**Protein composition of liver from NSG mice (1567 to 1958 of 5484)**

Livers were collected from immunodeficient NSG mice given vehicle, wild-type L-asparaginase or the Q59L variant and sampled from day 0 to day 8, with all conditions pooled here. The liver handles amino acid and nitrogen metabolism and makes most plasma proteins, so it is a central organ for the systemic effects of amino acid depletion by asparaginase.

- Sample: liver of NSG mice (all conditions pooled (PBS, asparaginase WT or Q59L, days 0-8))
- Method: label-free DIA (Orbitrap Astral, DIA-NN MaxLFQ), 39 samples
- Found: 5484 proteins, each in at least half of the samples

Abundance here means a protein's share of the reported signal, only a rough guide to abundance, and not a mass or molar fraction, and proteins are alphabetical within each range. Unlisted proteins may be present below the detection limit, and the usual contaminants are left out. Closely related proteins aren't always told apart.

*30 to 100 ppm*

| Gene | Protein name |
| --- | --- |
| Aarsd1 | Alanyl-tRNA editing protein Aarsd1 |
| Abcg2 | Broad substrate specificity ATP-binding cassette transporter ABCG2 |
| Abi1 | Abl interactor 1 |
| Ablim1 | Actin-binding LIM protein 1 |
| Acaca | Acetyl-CoA carboxylase 1 |
| Acbd3 | Golgi resident protein GCP60 |
| Acot12 | Acetyl-coenzyme A thioesterase |
| Acss2 | Acetyl-coenzyme A synthetase, cytoplasmic |
| Adprs | ADP-ribosylhydrolase ARH3 |
| Adsl | Adenylosuccinate lyase |
| Adss1 | Adenylosuccinate synthetase isozyme 1 |
| Afm | Afamin |
| Agr3 | Anterior gradient protein 3 |
| Agt | Angiotensinogen |
| Ahnak2 | AHNAK nucleoprotein 2 |
| Aif1 | Allograft inflammatory factor 1 |
| Aip | AH receptor-interacting protein |
| Akap1 | A-kinase anchor protein 1, mitochondrial |
| Alcam | CD166 antigen |
| Aldoc | Fructose-bisphosphate aldolase C |
| Anp32e | Acidic leucine-rich nuclear phosphoprotein 32 family member E |
| Anpep | Aminopeptidase N |
| Ap1g1 | AP-1 complex subunit gamma-1 |
| Ap3b1 | AP-3 complex subunit beta-1 |
| Apoo | MICOS complex subunit Mic26 |
| Araf | Serine/threonine-protein kinase A-Raf |
| Arfgap1 | ADP-ribosylation factor GTPase-activating protein 1 |
| Arfip1 | Arfaptin-1 |
| Arhgap29 | Rho GTPase-activating protein 29 |
| Arhgdib | Rho GDP-dissociation inhibitor 2 |
| Arl8b | ADP-ribosylation factor-like protein 8B |
| Armc1 | Armadillo repeat-containing protein 1 |
| As3mt | Arsenite methyltransferase |
| Asph | Aspartyl/asparaginyl beta-hydroxylase |
| Atad1 | Outer mitochondrial transmembrane helix translocase |
| Atg7 | Ubiquitin-like modifier-activating enzyme ATG7 |
| BC034090 | cDNA sequence BC034090 |
| Bccip | BRCA2 and CDKN1A-interacting protein |
| Bgn | Biglycan |
| Bnip1 | Vesicle transport protein SEC20 |
| Bpgm | Bisphosphoglycerate mutase |
| Bsdc1 | BSD domain-containing protein 1 |
| Btd | Biotinidase |
| Bub3 | Mitotic checkpoint protein BUB3 |
| Ca8 | Carbonic anhydrase-related protein |
| Cab39 | Calcium-binding protein 39 |
| Cars1 | Cysteine--tRNA ligase, cytoplasmic |
| Casp3 | Caspase-3 |
| Casp6 | Caspase-6 |
| Cdc37 | Hsp90 co-chaperone Cdc37 |
| Cdh2 | Cadherin-2 |
| Cers2 | Ceramide synthase 2 |
| Cfb | Complement factor B |
| Cfdp1 | Craniofacial development protein 1 |
| Cgnl1 | Cingulin-like protein 1 |
| Chm | Rab proteins geranylgeranyltransferase component A 1 |
| Chmp2b | Charged multivesicular body protein 2b |
| Cirbp | Cold-inducible RNA-binding protein |
| Cisd2 | CDGSH iron-sulfur domain-containing protein 2 |
| Cldn3 | Claudin-3 |
| Clec4f | C-type lectin domain family 4 member F |
| Clip1 | CAP-Gly domain-containing linker protein 1 |
| Clpb | Mitochondrial disaggregase |
| Cnpy3 | Protein canopy homolog 3 |
| Cog6 | Conserved oligomeric Golgi complex subunit 6 |
| Col18a1 | Collagen alpha-1(XVIII) chain |
| Col6a1 | Collagen alpha-1(VI) chain |
| Col6a2 | Collagen alpha-2(VI) chain |
| Commd2 | COMM domain-containing protein 2 |
| Cops2 | COP9 signalosome complex subunit 2 |
| Cops3 | COP9 signalosome complex subunit 3 |
| Coq9 | Ubiquinone biosynthesis protein COQ9, mitochondrial |
| Coro1b | Coronin-1B |
| Coro7 | Coronin-7 |
| Cox6c | Cytochrome c oxidase subunit 6C |
| Cox7a2l | Cytochrome c oxidase subunit 7A2-like, mitochondrial |
| Cpsf7 | Cleavage and polyadenylation specificity factor subunit 7 |
| Csrp1 | Cysteine and glycine-rich protein 1 |
| Cstf2 | Cleavage stimulation factor subunit 2 |
| Ctsl | Procathepsin L |
| Cxadr | Coxsackievirus and adenovirus receptor homolog |
| Cyp2b23 | Cytochrome P450 |
| Cyp3a13 | Cytochrome P450 3A13 |
| Dab2 | Disabled homolog 2 |
| Dcakd | Dephospho-CoA kinase domain-containing protein |
| Ddah2 | Putative hydrolase DDAH2 |
| Ddx21 | Nucleolar RNA helicase 2 |
| Ddx42 | ATP-dependent RNA helicase DDX42 |
| Ddx46 | Probable ATP-dependent RNA helicase DDX46 |
| Dek | Protein DEK |
| Dhcr24 | Delta(24)-sterol reductase |
| Dhrs11 | Dehydrogenase/reductase SDR family member 11 |
| Dhx15 | ATP-dependent RNA helicase DHX15 |
| Diaph1 | Protein diaphanous homolog 1 |
| Dnajb2 | DnaJ homolog subfamily B member 2 |
| Dnajb4 | DnaJ homolog subfamily B member 4 |
| Dnajc25 | DnaJ homolog subfamily C member 25 |
| Dnm1l | Dynamin-1-like protein |
| Drg1 | Developmentally-regulated GTP-binding protein 1 |
| Dsg2 | Desmoglein-2 |
| Dtx3l | E3 ubiquitin-protein ligase DTX3L |
| Dync1h1 | Cytoplasmic dynein 1 heavy chain 1 |
| Dync1i2 | Cytoplasmic dynein 1 intermediate chain 2 |
| Dync1li1 | Cytoplasmic dynein 1 light intermediate chain 1 |
| Eefsec | Selenocysteine-specific elongation factor |
| Eftud2 | 116 kDa U5 small nuclear ribonucleoprotein component |
| Eif2a | Eukaryotic translation initiation factor 2A |
| Eif3e | Eukaryotic translation initiation factor 3 subunit E |
| Eif4g2 | Eukaryotic translation initiation factor 4 gamma 2 |
| Eloc | Elongin-C |
| Enpp4 | Bis(5'-adenosyl)-triphosphatase enpp4 |
| Ensa | Alpha-endosulfine |
| Epb41l2 | Band 4.1-like protein 2 |
| Epb42 | Protein 4.2 |
| Epn1 | Epsin-1 |
| Eps15l1 | Epidermal growth factor receptor substrate 15-like 1 |
| Evpl | Envoplakin |
| Exoc2 | Exocyst complex component 2 |
| F10 | Coagulation factor X |
| Faf2 | FAS-associated factor 2 |
| Fgf1 | Fibroblast growth factor 1 |
| Fhit | Bis(5'-adenosyl)-triphosphatase |
| Fip1l1 | Pre-mRNA 3'-end-processing factor FIP1 |
| Fkbp11 | Peptidyl-prolyl cis-trans isomerase FKBP11 |
| Fkbp5 | Peptidyl-prolyl cis-trans isomerase FKBP5 |
| Fubp3 | Far upstream element (FUSE) binding protein 3 |
| Gale | UDP-glucose 4-epimerase |
| Galt | Galactose-1-phosphate uridylyltransferase |
| Ganc | Neutral alpha-glucosidase C |
| Gars1 | Glycine--tRNA ligase |
| Gba1 | Lysosomal acid glucosylceramidase |
| Gcn1 | Stalled ribosome sensor GCN1 |
| Gfm1 | Elongation factor G, mitochondrial |
| Gldc | Glycine dehydrogenase (decarboxylating), mitochondrial |
| Gna13 | Guanine nucleotide-binding protein subunit alpha-13 |
| Gns | N-acetylglucosamine-6-sulfatase |
| Golga2 | Golgin subfamily A member 2 |
| Golga4 | Golgin subfamily A member 4 |
| Gpld1 | Phosphatidylinositol-glycan-specific phospholipase D |
| Gps1 | COP9 signalosome complex subunit 1 |
| Gripap1 | GRIP1-associated protein 1 |
| Gstm4 | Glutathione S-transferase Mu 4 |
| Gys1 | Glycogen [starch] synthase, muscle |
| H1-5 | Histone H1.5 |
| H2-K1 | H-2 class I histocompatibility antigen, K-B alpha chain |
| H2-Q4 | Histocompatibility 2, Q region locus 4 |
| H2-Q9 | H-2 class I histocompatibility antigen, Q9 alpha chain |
| Hacd3 | Very-long-chain (3R)-3-hydroxyacyl-CoA dehydratase 3 |
| Hdac1 | Histone deacetylase 1 |
| Hexim1 | Protein HEXIM1 |
| Hmgb2 | High mobility group protein B2 |
| Hnmt | Histamine N-methyltransferase |
| Hnrnpdl | Heterogeneous nuclear ribonucleoprotein D-like |
| Hnrnph2 | Heterogeneous nuclear ribonucleoprotein H2 |
| Hnrnpr | Heterogeneous nuclear ribonucleoprotein Q |
| Hnrnpul1 | Heterogeneous nuclear ribonucleoprotein U-like protein 1 |
| Hnrnpul2 | Heterogeneous nuclear ribonucleoprotein U-like protein 2 |
| Hsd3b7 | 3 beta-hydroxysteroid dehydrogenase type 7 |
| Htatsf1 | 17S U2 SnRNP complex component HTATSF1 |
| Idnk | Probable gluconokinase |
| Ido2 | Indoleamine 2,3-dioxygenase 2 |
| Ifi35 | Interferon-induced 35 kDa protein homolog |
| Ifi47 | GTP-binding protein |
| Igbp1 | Immunoglobulin-binding protein 1 |
| Ik | Protein Red |
| Il1rap | Interleukin-1 receptor accessory protein |
| Ilf2 | Interleukin enhancer-binding factor 2 |
| Iqgap1 | Ras GTPase-activating-like protein IQGAP1 |
| Irf3 | Interferon regulatory factor 3 |
| Irgm1 | Immunity-related GTPase family M protein 1 |
| Ist1 | IST1 homolog |
| Itsn1 | Intersectin-1 |
| Kank2 | KN motif and ankyrin repeat domain-containing protein 2 |
| Kif5b | Kinesin-1 heavy chain |
| Kpna3 | Importin subunit alpha-4 |
| Kras | GTPase KRas |
| L3hypdh | Trans-L-3-hydroxyproline dehydratase |
| Lancl1 | Glutathione S-transferase LANCL1 |
| Larp4 | La-related protein 4 |
| Lgalsl | Galectin-related protein |
| Lonp2 | Lon protease homolog 2, peroxisomal |
| Lpcat3 | Lysophospholipid acyltransferase 5 |
| Lrpap1 | Alpha-2-macroglobulin receptor-associated protein |
| Lrrfip1 | Leucine-rich repeat flightless-interacting protein 1 |
| Lrrfip2 | Leucine-rich repeat flightless-interacting protein 2 |
| Lsm12 | Protein LSM12 |
| Ltbp2 | Latent-transforming growth factor beta-binding protein 2 |
| Luc7l3 | Luc7-like protein 3 |
| Macf1 | Microtubule-actin cross-linking factor 1, isoforms 1/2/3/4 |
| Manba | Beta-mannosidase |
| Map2k4 | Dual specificity mitogen-activated protein kinase kinase 4 |
| Mapk14 | Mitogen-activated protein kinase 14 |
| Mars1 | Methionine--tRNA ligase, cytoplasmic |
| Mbl1 | Mannose-binding protein A |
| Mdp1 | Magnesium-dependent phosphatase 1 |
| Mecr | Enoyl-[acyl-carrier-protein] reductase, mitochondrial |
| Mindy1 | Ubiquitin carboxyl-terminal hydrolase MINDY-1 |
| Mms19 | MMS19 nucleotide excision repair protein homolog |
| Mocos | Molybdenum cofactor sulfurase |
| Mocs1 | Molybdenum cofactor biosynthesis protein 1 |
| Mri1 | Methylthioribose-1-phosphate isomerase |
| Mrpl21 | Large ribosomal subunit protein bL21m |
| Mrps15 | Small ribosomal subunit protein uS15m |
| Mrps22 | Small ribosomal subunit protein mS22 |
| Mrps23 | Small ribosomal subunit protein mS23 |
| Mrps27 | Small ribosomal subunit protein mS27 |
| Mrps31 | Small ribosomal subunit protein mS31 |
| Mrps5 | Small ribosomal subunit protein uS5m |
| Mrrf | Ribosome-recycling factor, mitochondrial |
| Mtarc1 | Mitochondrial amidoxime-reducing component 1 |
| Mtnd1 | NADH-ubiquinone oxidoreductase chain 1 |
| Mvd | Diphosphomevalonate decarboxylase |
| Mybbp1a | Myb-binding protein 1A |
| Myg1 | MYG1 exonuclease |
| Mylk | Myosin light chain kinase, smooth muscle |
| Myo18a | Unconventional myosin-XVIIIa |
| Myo1e | Unconventional myosin-Ie |
| Naa15 | N-alpha-acetyltransferase 15, NatA auxiliary subunit |
| Nagk | N-acetyl-D-glucosamine kinase |
| Nat2 | Arylamine N-acetyltransferase 2 |
| Ndufa2 | NADH dehydrogenase [ubiquinone] 1 alpha subcomplex subunit 2 |
| Ndufaf6 | NADH dehydrogenase (ubiquinone) complex I, assembly factor 6 |
| Ndufb9 | NADH dehydrogenase [ubiquinone] 1 beta subcomplex subunit 9 |
| Necap1 | Adaptin ear-binding coat-associated protein 1 |
| Nectin1 | Nectin-1 |
| Nedd4 | E3 ubiquitin-protein ligase NEDD4 |
| Ngp | Neutrophilic granule protein |
| Nherf2 | Na(+)/H(+) exchange regulatory cofactor NHE-RF2 |
| Nif3l1 | NIF3-like protein 1 |
| Nit1 | Deaminated glutathione amidase |
| Nln | Neurolysin, mitochondrial |
| Nmral1 | NmrA-like family domain-containing protein 1 |
| Nmt1 | Glycylpeptide N-tetradecanoyltransferase 1 |
| Nop56 | Nucleolar protein 56 |
| Npepps | Puromycin-sensitive aminopeptidase |
| Nptn | Neuroplastin |
| Nudt4 | Diphosphoinositol polyphosphate phosphohydrolase 2 |
| Nudt5 | ADP-sugar pyrophosphatase |
| Nudt8 | Mitochondrial coenzyme A diphosphatase NUDT8 |
| Numa1 | Nuclear mitotic apparatus protein 1 |
| Numb | Protein numb homolog |
| Nup98 | Nuclear pore complex protein Nup98-Nup96 |
| Ociad1 | OCIA domain-containing protein 1 |
| Ocln | Occludin |
| Ogfr | Opioid growth factor receptor |
| Ormdl2 | ORM1-like protein 2 |
| Oxa1l | Mitochondrial inner membrane protein OXA1L |
| Oxr1 | Oxidation resistance protein 1 |
| Oxsm | 3-oxoacyl-[acyl-carrier-protein] synthase, mitochondrial |
| Oxsr1 | Serine/threonine-protein kinase OSR1 |
| Pafah2 | Platelet-activating factor acetylhydrolase 2, cytoplasmic |
| Pak2 | Serine/threonine-protein kinase PAK 2 |
| Papss1 | Bifunctional 3'-phosphoadenosine 5'-phosphosulfate synthase 1 |
| Parp1 | Poly [ADP-ribose] polymerase 1 |
| Pbdc1 | Protein PBDC1 |
| Pepd | Xaa-Pro dipeptidase |
| Pex5 | Peroxisomal targeting signal 1 receptor |
| Pfas | Phosphoribosylformylglycinamidine synthase |
| Pgm3 | Phosphoacetylglucosamine mutase |
| Pgrmc2 | Membrane-associated progesterone receptor component 2 |
| Picalm | Phosphatidylinositol-binding clathrin assembly protein |
| Pik3ap1 | Phosphoinositide 3-kinase adapter protein 1 |
| Pir | Pirin |
| Pitpnb | Phosphatidylinositol transfer protein beta isoform |
| Plbd2 | Putative phospholipase B-like 2 |
| Plin2 | Perilipin-2 |
| Plin3 | Perilipin-3 |
| Plod1 | Procollagen-lysine,2-oxoglutarate 5-dioxygenase 1 |
| Plxnb2 | Plexin-B2 |
| Pnkp | Bifunctional polynucleotide phosphatase/kinase |
| Pnn | Pinin |
| Ppcs | Phosphopantothenate--cysteine ligase |
| Ppl | Periplakin |
| Ppp1r12a | Protein phosphatase 1 regulatory subunit 12A |
| Prelp | Prolargin |
| Prkaca | cAMP-dependent protein kinase catalytic subunit alpha |
| Prorsd1 | Prolyl-tRNA synthetase associated domain-containing protein 1 |
| Prpf40a | Pre-mRNA-processing factor 40 homolog A |
| Prpf8 | Pre-mRNA-processing-splicing factor 8 |
| Prpsap1 | Phosphoribosyl pyrophosphate synthase-associated protein 1 |
| Prrc1 | Protein PRRC1 |
| Prxl2b | Prostamide/prostaglandin F synthase |
| Psmb10 | Proteasome subunit beta type-10 |
| Ptges2 | Prostaglandin E synthase 2 |
| Ptgs1 | Prostaglandin G/H synthase 1 |
| Ptprf | Receptor-type tyrosine-protein phosphatase F |
| Q8WUR0 | Protein C19orf12 homolog |
| Q9D7E4 | UPF0449 protein C19orf25 homolog |
| Qki | KH domain-containing RNA-binding protein QKI |
| Rab32 | Ras-related protein Rab-32 |
| Rab33b | Ras-related protein Rab-33B |
| Ranbp2 | E3 SUMO-protein ligase RanBP2 |
| Rbbp4 | Histone-binding protein RBBP4 |
| Rbbp7 | Histone-binding protein RBBP7 |
| Rbm34 | RNA-binding protein 34 |
| Rbm39 | RNA-binding protein 39 |
| Rbp4 | Retinol-binding protein 4 |
| Rnaset2a/Rnaset2b | Ribonuclease T2-A |
| Rnf114 | E3 ubiquitin-protein ligase RNF114 |
| Rnf213 | E3 ubiquitin-protein ligase RNF213 |
| Rnps1 | RNA-binding protein with serine-rich domain 1 |
| Rpl11 | Large ribosomal subunit protein uL5 |
| Rpl23 | Large ribosomal subunit protein uL14 |
| Rwdd1 | RWD domain-containing protein 1 |
| Samm50 | Sorting and assembly machinery component 50 homolog |
| Scarb2 | Lysosome membrane protein 2 |
| Sco1 | Protein SCO1 homolog, mitochondrial |
| Sdf2l1 | Stromal cell-derived factor 2-like protein 1 |
| Sdhc | Succinate dehydrogenase cytochrome b560 subunit, mitochondrial |
| Sec16a | Protein transport protein Sec16A |
| Sec24a | Protein transport protein Sec24A |
| Sec24c | SEC24 homolog C, COPII coat complex component |
| Selenoo | Protein adenylyltransferase SelO, mitochondrial |
| Septin8 | Septin-8 |
| Serpina10 | Protein Z-dependent protease inhibitor |
| Serpinb6 | Serpin B6 |
| Sf3a3 | Splicing factor 3A subunit 3 |
| Sf3b1 | Splicing factor 3B subunit 1 |
| Sh3bgrl3 | SH3 domain-binding glutamic acid-rich-like protein 3 |
| Skt | Sickle tail protein |
| Slc10a1 | Hepatic sodium/bile acid cotransporter |
| Slc16a1 | Monocarboxylate transporter 1 |
| Slc25a42 | Mitochondrial coenzyme A transporter SLC25A42 |
| Slc29a1 | Equilibrative nucleoside transporter 1 |
| Slc33a1 | Acetyl-coenzyme A transporter 1 |
| Slc6a12 | Sodium- and chloride-dependent betaine transporter |
| Smarcc2 | SWI/SNF complex subunit SMARCC2 |
| Snap23 | Synaptosomal-associated protein 23 |
| Snap29 | Synaptosomal-associated protein 29 |
| Snf8 | Vacuolar-sorting protein SNF8 |
| Snrpd1 | Small nuclear ribonucleoprotein Sm D1 |
| Snrpg | Small nuclear ribonucleoprotein G |
| Snx3 | Sorting nexin-3 |
| Snx9 | Sorting nexin-9 |
| Soat2 | Sterol O-acyltransferase 2 |
| Sod3 | Extracellular superoxide dismutase [Cu-Zn] |
| Spart | Spartin |
| Srp54 | Signal recognition particle subunit SRP54 |
| Srrt | Serrate RNA effector molecule homolog |
| Srsf9 | Serine/arginine-rich splicing factor 9 |
| Srxn1 | Sulfiredoxin-1 |
| Stam | Signal transducing adapter molecule 1 |
| Stat1 | Signal transducer and activator of transcription 1 |
| Sts | Steryl-sulfatase |
| Stx7 | Syntaxin-7 |
| Sugt1 | Protein SGT1 homolog |
| Supt16h | FACT complex subunit SPT16 |
| Supt5h | Transcription elongation factor SPT5 |
| Surf4 | Surfeit locus protein 4 |
| Synj2bp | Synaptojanin-2-binding protein |
| Tcf25 | Ribosome quality control complex subunit TCF25 |
| Tfam | Transcription factor A, mitochondrial |
| Thbs1 | Thrombospondin-1 |
| Timm50 | Mitochondrial import inner membrane translocase subunit TIM50 |
| Tm9sf2 | Transmembrane 9 superfamily member 2 |
| Tmed5 | Transmembrane emp24 domain-containing protein 5 |
| Tmem109 | Voltage-gated monoatomic cation channel TMEM109 |
| Tns1 | Tensin-1 |
| Tomm22 | Mitochondrial import receptor subunit TOM22 homolog |
| Top1 | DNA topoisomerase 1 |
| Tpd52 | Tumor protein D52 |
| Trappc3 | Trafficking protein particle complex subunit 3 |
| Triobp | TRIO and F-actin-binding protein |
| Trir | Telomerase RNA component interacting RNase |
| Tsg101 | Tumor susceptibility gene 101 protein |
| Ttc9b | Tetratricopeptide repeat protein 9B |
| Ttpa | Alpha-tocopherol transfer protein |
| Uap1 | UDP-N-acetylhexosamine pyrophosphorylase |
| Ube2m | NEDD8-conjugating enzyme Ubc12 |
| Ube3a | Ubiquitin-protein ligase E3A |
| Ubxn1 | UBX domain-containing protein 1 |
| Ufd1 | Ubiquitin recognition factor in ER-associated degradation protein 1 |
| Usp14 | Ubiquitin carboxyl-terminal hydrolase 14 |
| Vamp8 | Vesicle-associated membrane protein 8 |
| Vat1 | Synaptic vesicle membrane protein VAT-1 homolog |
| Vcam1 | Vascular cell adhesion protein 1 |
| Vcpip1 | Deubiquitinating protein VCPIP1 |
| Vps13c | Intermembrane lipid transfer protein VPS13C |
| Vps26b | Vacuolar protein sorting-associated protein 26B |
| Vps36 | Vacuolar protein-sorting-associated protein 36 |
| Vwa5a | von Willebrand factor A domain-containing protein 5A |
| Wars1 | Tryptophan--tRNA ligase, cytoplasmic |
| Wasl | Actin nucleation-promoting factor WASL |
| Wbp2 | WW domain-binding protein 2 |
| Wdr7 | WD repeat-containing protein 7 |
| Wipi2 | WD repeat domain phosphoinositide-interacting protein 2 |
| Xpnpep1 | Xaa-Pro aminopeptidase 1 |
| Ybx1 | Y-box-binding protein 1 |
| Ythdf3 | YTH domain-containing family protein 3 |
| Zc3h15 | Zinc finger CCCH domain-containing protein 15 |
| Zc3h18 | Zinc finger CCCH domain-containing protein 18 |
| Zfyve19 | Abscission/NoCut checkpoint regulator |